Title: Xenopus laevis Origin recognition complex subunit 3 (orc3l)

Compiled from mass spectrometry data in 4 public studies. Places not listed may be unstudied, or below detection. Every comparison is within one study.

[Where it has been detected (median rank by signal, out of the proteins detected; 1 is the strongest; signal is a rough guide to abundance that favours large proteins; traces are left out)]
- oocytes; no. 1600 of 5100 (1 study)

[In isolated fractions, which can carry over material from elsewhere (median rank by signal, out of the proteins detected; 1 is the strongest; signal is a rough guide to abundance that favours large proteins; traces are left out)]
- egg extract, chromatin; no. 99 of 1100 (2 studies, 55 to 140)

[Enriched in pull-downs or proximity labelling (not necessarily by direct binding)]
- DNA-bead pull-downs from Xenopus laevis egg extract | DNA beads vs control | 29× (n=4)